## Signal recognition particle 54 kDa protein (SRP54) in Canis lupus [A0A5F4C8D8]

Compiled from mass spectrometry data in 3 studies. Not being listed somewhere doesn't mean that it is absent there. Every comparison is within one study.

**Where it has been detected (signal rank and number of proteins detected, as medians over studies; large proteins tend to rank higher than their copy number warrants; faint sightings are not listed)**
• SI-6 cells (Canis lupus familiaris with Influenza A virus): #660 of 1300 (1 study)
• MDCK cells (Canis lupus familiaris with Influenza A virus): #670 of 1300 (1 study)
• endothelial colony-forming cells: #1900 of 7200 (1 study)

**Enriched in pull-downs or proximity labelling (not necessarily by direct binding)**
• streptavidin pull-downs from canine MDCK cells stably expressing OSBP-TurboID-HA vs streptavidin pull-downs from wild-type canine MDCK cells without TurboID | OSBP-TurboID vs wild-type cells without TurboID | quantified only in DMSO (n=3)